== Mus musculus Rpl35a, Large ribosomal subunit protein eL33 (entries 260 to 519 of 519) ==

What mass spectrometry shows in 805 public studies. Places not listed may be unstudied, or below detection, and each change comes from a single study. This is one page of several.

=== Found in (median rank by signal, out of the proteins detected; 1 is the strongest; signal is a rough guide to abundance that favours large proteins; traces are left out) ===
  colon absorptive progenitor cells; rank 680 of 1600 (1 study)
  muscle satellite cells; rank 870 of 2700 (1 study)
  alveolar type 2 cells; rank 1000 of 3700 (1 study)
  NCU10K cells; rank 1000 of 3600 (1 study)
  muscle; rank 1000 of 3500 (2 studies, 720 to 1300)
  late 2-cell embryo; rank 1300 of 5200 (2 studies, 580 to 1900)
  triceps brachii muscle; rank 780 of 2000 (1 study)
  cortical astrocytes; rank 1400 of 6500 (1 study)
  colon crypt stem cells; rank 720 of 1600 (1 study)
  tibialis anterior muscle; rank 890 of 2400 (2 studies, 640 to 1100)
  brain endothelial cells; rank 1200 of 4300 (5 studies, 130 to 2100)
  pulmonary artery smooth muscle cells; rank 860 of 2200 (1 study)
  ventral tegmental area; rank 1000 of 3200 (1 study)
  flexor digitorum brevis muscle; rank 760 of 1700 (1 study)
  MII oocytes; rank 1300 of 5200 (3 studies, 400 to 1800)
  ML-1 cells; rank 1600 of 7000 (1 study)
  brain; rank 1400 of 5700 (36 studies, middle half 1000 to 2300)
  hippocampal slice culture; rank 810 of 1800 (1 study)
  metaphase II oocytes; rank 780 of 1600 (1 study)
  colon enterocytes; rank 750 of 1500 (1 study)
  thalamus; rank 1800 of 8800 (1 study)
  cornea; rank 590 of 880 (1 study)
  mammary xenograft tumor (Homo sapiens with Mus musculus); rank 1800 of 8100 (1 study)
  activated T cells; rank 960 of 2300 (1 study)
  dorsal root ganglion macrophages; rank 880 of 1900 (1 study)
  mini-oocytes; rank 1600 of 6000 (1 study)
  synovial fluid; rank 910 of 2000 (1 study)
  lens fiber cells; rank 1000 of 2300 (1 study)
  diaphragm; rank 1700 of 6100 (1 study)
  lung neutrophils; rank 1400 of 4000 (2 studies, 1100 to 1700)
  aorta; rank 1400 of 4000 (4 studies, 720 to 1600)
  1-cell embryo; rank 860 of 1500 (1 study)
  forepaw; rank 1300 of 3500 (1 study)
  midbrain; rank 1600 of 5100 (1 study)
  prefrontal cortex; rank 1600 of 5600 (4 studies, 1000 to 2100)
  cerebral cortex; rank 1500 of 4800 (14 studies, middle half 1200 to 2200)
  striatum; rank 1600 of 5100 (9 studies, middle half 820 to 2000)
  lung tumor; rank 1600 of 5000 (2 studies, 860 to 2300)
  hippocampus; rank 1500 of 4300 (38 studies, middle half 1100 to 2100)
  right atrium; rank 1700 of 5500 (2 studies, 1100 to 2200)
  bone marrow inflammatory monocytes; rank 1800 of 6700 (1 study)
  cortico-hippocampal neurons; rank 1400 of 3800 (1 study)
  monocytic MDSCs; rank 1000 of 1900 (1 study)
  blood plasma; rank 1200 of 2400 (1 study)
  urine; rank 1100 of 2000 (1 study)
  astrocytes; rank 2000 of 6800 (2 studies, 1100 to 2900)
  hepatoma cells; rank 2200 of 8600 (1 study)
  left atrium; rank 1800 of 5300 (2 studies, 1000 to 2500)
  cortex; rank 1400 of 3400 (4 studies, 850 to 4100)
  abscess interface (Mus musculus with Staphylococcus aureus); rank 1200 of 2200 (1 study)
  spleen T cells; rank 1500 of 3300 (1 study)
  kidney abscess (Mus musculus with Staphylococcus aureus); rank 1200 of 2100 (1 study)
  peripheral nerve; rank 1500 of 2900 (1 study)
  full-grown oocytes; rank 1700 of 3800 (2 studies, 1500 to 2000)
  sperm; rank 1800 of 4200 (3 studies, 1000 to 2700)
  cortical neurons (Mus musculus with West Nile virus); rank 2000 of 4800 (1 study)
  naive CD4+ T cells; rank 1800 of 3800 (3 studies, 360 to 2000)
  cerebrospinal fluid; rank 1300 of 1800 (1 study)
  superior mesenteric artery; rank 1500 of 2400 (1 study)
  medial prefrontal cortex; rank 1500 of 2400 (1 study)
  activated CD4+ T cells; rank 2200 of 4600 (2 studies, 1800 to 2600)
  lung fibroblasts; rank 2900 of 7100 (1 study)
  rectus femoris muscle; rank 1800 of 2700 (1 study)
  nucleus accumbens; rank 3000 of 5400 (1 study)
  liver endothelial cells; rank 2700 of 4100 (1 study)

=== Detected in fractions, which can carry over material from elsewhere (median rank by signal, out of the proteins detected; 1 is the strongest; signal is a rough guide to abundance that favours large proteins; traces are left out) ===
  embryonic tissues, ribosomes; rank 16 of 570 (1 study)
  MC3T3-E1 cells, matrix vesicles; rank 28 of 1600 (1 study)
  stem cells, chromatin; rank 54 of 4300 (1 study)
  embryonic stem cells, ribosome-associated proteins; rank 26 of 730 (1 study)
  pluripotent stem cells, chromatin; rank 75 of 5600 (1 study)
  embryonic stem cells, ribosome pellet; rank 30 of 730 (1 study)
  neocortex, 80S ribosomes; rank 53 of 2200 (1 study)
  neocortex, polysomes; rank 60 of 2000 (1 study)
  small intestinal epithelial cells, cytosol; rank 100 of 4900 (1 study)
  hepatic stellate cells, cytosol; rank 89 of 3100 (1 study)
  cortical neurons, membranes; rank 79 of 2100 (1 study)
  GT1-7 cells, mitochondria; rank 110 of 3400 (1 study)
  bone marrow, cytoplasm; rank 160 of 7300 (1 study)
  mesothelial cells, cytosol; rank 130 of 4200 (1 study)
  cancer-associated fibroblasts, culture medium; rank 140 of 3400 (1 study)
  forebrain, ribosome-enriched fraction; rank 53 of 400 (1 study)
  small intestinal epithelial cells, membranes; rank 220 of 6400 (1 study)
  bone marrow-derived dendritic cells, phagosomes; rank 140 of 2300 (1 study)
  B16-F10 cells, protein aggregates; rank 110 of 1400 (1 study)
  mesothelial cells, membranes; rank 250 of 6000 (1 study)
  C2C12 cells, cytoplasm; rank 270 of 6900 (1 study)
  hepatic stellate cells, membranes; rank 210 of 3900 (1 study)
  brain, extracellular vesicles; rank 170 of 2300 (2 studies, 140 to 200)
  brain microvessels, microvascular fragments; rank 350 of 9100 (1 study)
  GT1-7 cells, light organelle pellet; rank 230 of 3500 (1 study)
  frontal cortex, synaptosomes; rank 220 of 3000 (1 study)
  cerebral cortex, cytosol; rank 370 of 8200 (1 study)
  brown adipocytes, mitochondria; rank 250 of 3200 (1 study)
  RAW264.7 cells, exosomes; rank 120 of 790 (1 study)
  pachytene/diplotene/diakinesis spermatocytes, chromatin; rank 200 of 2000 (1 study)
  brain, pericentric heterochromatin; rank 240 of 2800 (1 study)
  thymus, ribosomes; rank 69 of 230 (1 study)
  bronchoalveolar lavage fluid, extracellular vesicles; rank 86 of 330 (1 study)
  heart, decellularized extracellular matrix; rank 240 of 2600 (1 study)
  embryonic stem cells, cytosol; rank 280 of 3300 (1 study)
  adipocytes, extracellular vesicles; rank 220 of 1800 (1 study)
  bone marrow neutrophils, neutrophil extracellular traps; rank 360 of 4600 (1 study)
  J774 macrophages, light membranes; rank 300 of 3100 (1 study)
  cortical neuron soma, soma; rank 420 of 5800 (1 study)
  bone marrow, membranes; rank 520 of 8500 (1 study)
  hippocampus, cytosol; rank 510 of 7800 (1 study)
  cytotoxic T cells, culture medium; rank 180 of 1000 (1 study)
  embryonic stem cells, chromatin; rank 380 of 4200 (3 studies, 100 to 770)
  splenic dendritic cells, intracellular compartment; rank 220 of 1500 (1 study)
  Neuro-2a cells, soluble fraction; rank 210 of 1300 (1 study)
  embryonic stem cells, mitotic chromosomes; rank 350 of 3100 (1 study)
  placenta, extracellular vesicles; rank 220 of 1200 (1 study)
  testis, 80S ribosomes; rank 240 of 1400 (1 study)
  brain, nucleus; rank 360 of 3100 (1 study)
  heart left ventricle, soluble fraction; rank 400 of 3800 (1 study)
  liver, nucleus; rank 340 of 2800 (1 study)
  macrophages, ribosomes; rank 260 of 1400 (1 study)
  MH-S cells, extracellular vesicles; rank 450 of 4300 (1 study)
  inferior colliculus, synaptosome-enriched P2 fraction; rank 470 of 4700 (1 study)
  RAW264.7 osteoclast-like cells, extracellular vesicles; rank 170 of 610 (1 study)
  liver, membranes; rank 430 of 3500 (1 study)
  liver, pericentric heterochromatin; rank 370 of 2100 (1 study)
  tail tendon, soluble fraction; rank 410 of 2600 (1 study)
  tail tendon, high salt/SDS extract; rank 280 of 1100 (1 study)
  liver, extracellular matrix; rank 440 of 2800 (1 study)
  pancreas, extracellular matrix-enriched fraction; rank 290 of 1200 (1 study)
  E0771 LM2 cells, plasma membrane; rank 510 of 3300 (1 study)
  Engelbreth-Holm-Swarm sarcoma, extracellular matrix; rank 360 of 1600 (1 study)
  retina photoreceptor segments, photoreceptor segments; rank 500 of 3000 (1 study)
  liver, post-nuclear supernatant; rank 560 of 3800 (1 study)
  brown adipose tissue, mitochondria; rank 620 of 4300 (1 study)
  C2C12 cells, nucleus; rank 730 of 5800 (1 study)
  RAW264.7 cells, phagosomes; rank 510 of 2800 (1 study)
  iKras PDAC cells, OOPS organic phase; rank 500 of 2600 (1 study)
  skeletal muscle, insoluble fraction; rank 420 of 1800 (1 study)
  liver, mitochondria; rank 490 of 2400 (3 studies, 450 to 570)
  C2C12 myotubes, culture medium; rank 350 of 1200 (1 study)
  lung, extracellular vesicles; rank 530 of 2600 (1 study)
  bone marrow neutrophils, neutrophil extracellular traps (Mus musculus with SFTS virus); rank 670 of 4200 (1 study)
  gonadal white adipocytes, culture medium; rank 860 of 6900 (1 study)
  leptotene/zygotene spermatocytes, chromatin; rank 430 of 1700 (1 study)
  cerebral cortex, synaptic fraction; rank 440 of 1700 (1 study)
  embryonic stem cells, nucleus; rank 800 of 5400 (2 studies, 730 to 880)
  splenic dendritic cells, plasma membrane; rank 400 of 1400 (1 study)
  heart, membranes; rank 570 of 2700 (1 study)
  T-cell blasts, T-cell immunological synaptosomes; rank 670 of 3300 (1 study)
  skeletal muscle, soluble fraction; rank 660 of 3100 (1 study)
  retina, membranes; rank 800 of 4200 (1 study)
  liver, nuclear extract; rank 1000 of 6500 (1 study)
  primary hepatocytes, insoluble fraction; rank 600 of 2200 (1 study)
  T-cell blasts, exosomes; rank 730 of 3100 (1 study)
  embryonic fibroblasts, membranes; rank 800 of 3700 (1 study)
  liver, cytoplasm; rank 1100 of 6600 (1 study)
  hippocampus, synaptosomes; rank 1100 of 6400 (2 studies, 1000 to 1200)
  cerebral cortex, synaptosomes; rank 1100 of 6400 (2 studies, 1100 to 1200)
  spinal cord, insoluble fraction; rank 880 of 3800 (1 study)
  8661 pancreatic cancer cells, culture medium; rank 740 of 2600 (1 study)
  retina outer nuclear layer, outer nuclear layer; rank 830 of 3200 (1 study)
  embryonic stem cells, nuclear extract; rank 910 of 3800 (1 study)
  brain endothelial cells, extracellular vesicles; rank 1000 of 4900 (1 study)
  epiblast stem cells, chromatin; rank 980 of 4000 (1 study)
  gastrocnemius muscle, soluble fraction; rank 1200 of 4300 (1 study)
  lung, nuclear extract; rank 1600 of 7400 (1 study)
  kidney, nuclear extract; rank 2000 of 7200 (1 study)
  striatum, synaptosomes; rank 2200 of 7800 (1 study)

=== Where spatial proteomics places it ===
  ribosome; kidney, liver, tibialis anterior muscle

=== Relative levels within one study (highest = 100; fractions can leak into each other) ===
  blastocyst 100, morula 35, 8-cell embryo 13, 4-cell embryo 11, down to 2-cell embryo 6
  left ventricle 100, right ventricle 97, left atrium 47, right atrium 45
  liver 100, heart 59, spleen 57, skeletal muscle 50, down to cerebellum 36
  liver 100, kidney 53, brain 33
  thymus 100, spleen 81, lung 24, kidney 23
  blastocyst 100, morula 74, 8-cell embryo 49, MII oocytes 34, down to late 2-cell embryo 23
  liver 100, kidney 54, brain 32
  small intestine 100, bone marrow 91, liver 89, spleen 71, down to skeletal muscle 12
  paw skin 100, dorsal root ganglion 80, dorsal spinal cord 25, sciatic nerve 16
  fractions of neural stem cells: cytosol 100, whole 49, nucleus 14
  fractions of 4T1 cells: 2800 g pellet 100, small extracellular vesicles 74, large extracellular vesicles 60, blebbisomes 20, down to motile vesicles 3

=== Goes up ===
  8-cell embryo vs 4-cell embryo — mouse oocytes and preimplantation embryos — 1.9× (n=3)
  high-fat diet vs regular chow diet, 6 months — aorta of Ldlr-deficient mice — 1.6× (n=4)
  LPS + IL-4 stimulation vs naive — primary B cells from mouse lymph nodes, activated in culture — 2.4× (n=3)
  activated vs naive — primary B cells from mouse lymph nodes — 3.8× (n=3)
  LPS and IL-4 (24 h) vs naive — CD19+ B cells sorted from lymph nodes of adult C57BL/6 mice — 1.9× (n=3)
  anti-CD40 (40 h) vs naive — B cells purified from lymph nodes of adult C57BL/6 mice — 1.7× (n=3)
  anti-CD40 + IL-4 (40 h) vs naive — B cells purified from lymph nodes of adult C57BL/6 mice — 2.2× (n=3)
  anti-IgM (40 h) vs naive — B cells purified from lymph nodes of adult C57BL/6 mice — 2.6× (n=3)
  anti-IgM + anti-CD40 (40 h) vs naive — B cells purified from lymph nodes of adult C57BL/6 mice — 2.6× (n=3); this study has 2 more such comparisons
  blastocyst vs full-grown oocyte — blastocysts from C57BL/6J female x PWK/PhJ male mice, cultured in vitro from 8-cell embryos vs full-grown oocytes of C57BL/6J female mice — 3.4× (n=2)
  12 weeks high-fat diet vs chow diet, in wild type — brown adipose tissue of mice — 1.6× (n=4)
  CD3/CD28 stimulation for 48 h vs not stimulated, Foxk1 knockout — CD8+ T cells from wild-type mice — 2.2× (n=4)
  Pex2 knockout vs control — cerebral cortex of 10-day-old mice — 1.5× (n=5)
  DSS colitis day 80 vs healthy — decellularized extracellular matrix of colon from mice — 1.6× (n=5)
  RAPIDASH eluate vs sucrose cushion pellet — ribosome-associated proteins enriched by RAPIDASH from mouse E14 embryonic stem cells vs ribosome-containing sucrose cushion pellet from mouse E14 embryonic stem cells — 1.4× (n=3)
  wild-type Citrobacter rodentium infection vs uninfected — intestinal epithelial cells isolated from the colon of mice — 1.4× (n=2)
  DEN-induced tumor vs saline-treated liver — mitochondria isolated from liver of adult C3H/HeJ mice — 1.6× (n=8)
  DEN-induced tumor vs nontumor tissue of DEN-treated mice — mitochondria isolated from liver of adult C3H/HeJ mice — 1.8× (n=9)
  IgE and IL-4 vs untreated — cultured primary mouse mast cells — 1.5× (n=4)
  IgE and IL-33 vs untreated — cultured primary mouse mast cells — 2× (n=4)
  IL-4 and IL-33 vs untreated — cultured primary mouse mast cells — 2× (n=4)
  IgE, IL-4 and IL-33 vs untreated — cultured primary mouse mast cells — 2.6× (n=4)
  morula vs 8-cell embryo — mouse oocytes and pre-implantation embryos, zona pellucida removed — 2.6× (n=2)
  24 h activation with anti-CD3/CD28 vs resting, young mice — naive CD4+ T cells purified from spleens of mice — 2.1× (n=3)
  cycloheximide vs control — mouse NIH/3T3 fibroblasts — 1.6× (n=4)
  24 h 2D culture of primary hepatocytes vs whole liver — primary hepatocytes isolated from liver of adult male C57BL/6NTac mice and 2D-cultured vs liver of adult male C57BL/6NTac mice — quantified only in Cultured 24 h (n=8)
  rd10 retinal degeneration vs wild type, both dark-reared — retina of dark-reared C57BL/6J mice at about postnatal day 37 — 1.6× (n=4)
  Pkp2 conditional knockout vs control — right ventricle of mice — 1.4× (n=5)

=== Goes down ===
  trametinib plus nintedanib (3 days) vs untreated — secreted proteins in concentrated culture supernatant of mouse 9091 pancreatic cancer cells — 1.9× (n=3)
  Myc knockout vs control — splenic follicular B cells from mice, sorted and activated in culture with anti-IgM and IL-4 for 24 h — 1.9× (n=3)
  4 weeks vs 1 week of age — brain of C57BL/6J mice — 1.8× (n=9)
  insulin (10 nM, 6 h) vs untreated — conditioned serum-free medium of differentiated C2C12 myotubes — 1.6× (n=5)
  ZNG1 mutant vs wild type, both with Beng50 — cultured mouse cells with mutant ZNG1 vs cultured mouse cells with wild-type ZNG1 — 1.8× (n=4)
  2i + LIF medium vs serum + LIF medium — chromatin purified by SPACE from 46C mouse embryonic stem cells — 1.6× (n=2)
  type 2 diabetes (DMSO vehicle) vs healthy control — hippocampus of adult mice — 1.8× (n=4)
  day 4 neutrophils vs day 0 progenitors, control cells — neutrophils differentiated from mouse Hoxb8 cells for 4 days vs mouse Hoxb8 cell-derived progenitors, before differentiation — 1.5× (n=3)
  high-fat diet-induced obesity vs chow-fed control — inguinal white adipose tissue of adult male C57BL/6J mice — 3.4× (n=5)
  ethanol vs untreated, in wild-type cells — mouse kidney medullary (KM) cells — 1.6× (n=3)
  high-fat diet vs normal chow diet — liver of adult male C57BL/6J mice — 3.8× (n=2)
  hepatocyte-specific Atg7 knockout vs control — cytoplasmic fraction of livers from 3-month-old C57BL/6 mice — 1.6×
  high-fat diet vs normal chow diet — liver of mice — 1.6× (n=8)
  day 21 vs day 7 of osteogenic differentiation — matrix vesicles isolated from extracellular matrix of MC3T3-E1 mouse osteoblast cultures — 4.4× (n=3)
  P0 vs E17 — neocortex lysate of CD-1 mice — 1.5× (n=3)
  valinomycin vs vehicle — mouse NIH-3T3 fibroblasts — 1.9× (n=3)
  valinomycin with oleic acid vs valinomycin alone — mouse NIH-3T3 fibroblasts — 2.3× (n=3)
  Ube2h conditional knockout (Vav1-Cre) vs wild type — sorted blood reticulocytes of mice — 1.3× (n=3)
  p300/CBP double knockout (day 5) vs wild type — tibialis anterior skeletal muscle of adult mice — 1.5× (n=3)

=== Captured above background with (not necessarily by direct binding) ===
  anti-RBM5 rabbit antibody pull-down vs no-antibody control, wild type — brain tissue of wild-type and R6/2 Huntington's disease model mice, co-immunoprecipitation — quantified only in WT RBM5 rabbit Ab (n=4)
  Tfam-FLAG vs wild-type anti-FLAG pull-down, high-salt buffer — anti-FLAG pull-downs from crude mitochondria of colon of 13-week-old mice — quantified only in FLAG high salt (n=4)
  MECP2 BioID pull-down vs luciferase BioID control — BioID streptavidin pull-downs from cultured mouse cortical neurons — 5× (n=3)
  AMPK-alpha pull-down vs normal IgG pull-down, after sham injury — immunoprecipitates from lysed sciatic dorsal root ganglia of adult mice — 2.9× (n=2)
  Klf2 pull-down vs control pull-down — nuclear extracts of mouse embryonic stem cells incubated with beads — 2.6× (n=2, technical repeats)
  Smarca5-FLAG pull-down vs untagged wild-type control pull-down — anti-FLAG pull-downs from nuclear lysates of mouse embryonic stem cells — 5.1× (n=3)
  TELS1-V5-GFP induced pull-down vs uninduced control pull-down — GFP-trap pull-downs from mouse embryonic stem cells carrying inducible TELS1-V5-GFP — 4.1× (n=2)
  DBT antibody IP vs IgG IP, wild-type mice — anti-DBT immunoprecipitates from heart lysates of mice — quantified only in DBT IP WT (n=3)
  PSD95-FLAG pull-down vs no-FLAG control — anti-FLAG pull-downs from hippocampus of P150 mice — 17× (n=3)
  GFP-N-WASP pull-down vs GFP alone, both stimulated with LPA for 15 min — GFP-Trap pull-downs from N-WASP CRISPR knockout mouse KPC pancreatic cancer cells stably expressing GFP or GFP-N-WASP — 2.1× (n=3)
  altSFPQ pull-down vs empty vector — co-immunoprecipitations from mouse N2A cells expressing HA-tagged human SFPQ variants or empty vector — 2.8× (n=4)
  NLS-truncated SFPQ pull-down vs empty vector — co-immunoprecipitations from mouse N2A cells expressing HA-tagged human SFPQ variants or empty vector — 2.1× (n=4)
  FLAG-Trnp1 pull-down vs untagged Trnp1 control — anti-FLAG pull-downs from nuclear extracts of mouse P19 cells expressing Trnp1 — 3.1× (n=3)

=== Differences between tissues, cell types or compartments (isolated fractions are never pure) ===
  MoVes vs small EVs — extracellular vesicles from mouse 4T1 breast cancer cells — 23× lower (n=3)
  MoVes vs large EVs — extracellular vesicles from mouse 4T1 breast cancer cells — 24× lower (n=3)
  brain capillary fraction vs whole brain lysate — Mus musculus — 1.7× higher (n=4)
  isolated brain endothelial cells vs full brain tissue — Mus musculus — 4.9× higher (n=4)
  dorsal spinal cord vs dorsal root ganglia — Mus musculus — 3.2× lower (n=6)
  BFP-positive vs reporter-negative cells — FACS-sorted cells from mouse embryonic stem cell-derived gastruloids — 1.8× higher (n=3)
  kidney vs brain — Mus musculus — 1.6× higher (n=2)
  kidney vs liver, ZT4 — Mus musculus nuclear extract — 2.2× lower (n=3)
  kidney vs liver, ZT7 — Mus musculus nuclear extract — 3.6× lower (n=3)
  left atrium vs left ventricle — heart tissue of mice — 2.1× lower (n=3)
  liver vs kidney — Mus musculus — 2.1× higher (n=4)
  liver vs brain — Mus musculus — 3× higher (n=2)
  liver vs brain — Mus musculus — 3.1× higher (n=2)
  lung vs liver, ZT7 — Mus musculus nuclear extract — 5.1× lower (n=3)
  nucleus vs whole cell input — mouse neural stem cells — 3.5× lower (n=4)
  nucleus vs cytosol — mouse neural stem cells — 6.8× lower (n=4)
  pDC vs cDC1 — Mus musculus — 1.8× lower (n=4)
  outer nuclear layer vs photoreceptor segments, in control mice — Mus musculus — 2.2× lower (n=6)
  right atrium vs right ventricle — heart tissue of mice — 2.1× lower (n=3)
  type IIx vs type IIb fibers — myosin-heavy-chain-immunolabeled, laser-microdissected skeletal muscle fibers from soleus and tibialis anterior of wild-type mice — 1.6× lower (n=13)
  TIS vs parental cell lysate — Mus musculus T-cell blasts — 1.7× lower (n=3)
  exosomes vs parental cell lysate — Mus musculus T-cell blasts — 2× lower (n=3)